# lrrc47, Leucine-rich repeat-containing 47 in Danio rerio [F1QAF8]

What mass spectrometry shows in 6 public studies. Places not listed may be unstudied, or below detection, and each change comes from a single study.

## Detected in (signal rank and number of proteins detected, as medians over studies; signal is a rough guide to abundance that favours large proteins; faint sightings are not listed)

PAC2 cells; no. 1300 of 6400 (1 study)
liver; no. 2200 of 5200 (1 study)
larva; no. 2300 of 3700 (2 studies, 840 to 3700)
ventricle; no. 3100 of 5000 (1 study)
atrium; no. 3400 of 5300 (1 study)
larval trunk; no. 3800 of 5700 (1 study)